GBA1 knockout versus wild-type human iPSC-derived microglia: positive-mode lipid panel

Human iPSC-derived microglia-like cells lacking GBA1 were compared with unedited cells using a targeted positive-mode LC-MS/MS lipid panel on whole-cell extracts. GBA1 encodes glucocerebrosidase, which removes glucose from glucosylceramide in the lysosome; its loss causes Gaucher disease, and partial loss raises Parkinson's disease risk. Glucosylceramide is also the precursor of lactosylceramide and more complex glycosphingolipids.

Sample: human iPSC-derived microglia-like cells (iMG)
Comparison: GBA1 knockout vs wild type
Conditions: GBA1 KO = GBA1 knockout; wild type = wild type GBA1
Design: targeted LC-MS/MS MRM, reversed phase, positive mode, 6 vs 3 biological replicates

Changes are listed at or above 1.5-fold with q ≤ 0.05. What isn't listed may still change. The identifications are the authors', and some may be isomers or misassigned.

Of 56 compounds compared, 3 were higher and 3 lower in “GBA1 KO” than in “wild type”.

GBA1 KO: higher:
LacCer 18:1;O2/24:0	3.1-fold, 6/6 agree
LPC 20:4	2.1-fold, 6/6 agree
PE 38:4	1.6-fold, 6/6 agree

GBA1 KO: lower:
PE 36:2	2.4-fold, 6/6 agree
PE 36:1	1.9-fold, 6/6 agree
PC 36:2	1.6-fold, 6/6 agree

Lactosylceramide 24:0, which is made from glucosylceramide, rose about threefold in the knockout. The other changes follow a fatty acyl pattern: oleate-rich species such as PE 36:1, PE 36:2 and PC 36:2 fell, while arachidonate-containing LPC 20:4 and PE 38:4 rose. Edited lines are derived from single clones, so some differences may reflect the clone rather than GBA1 itself.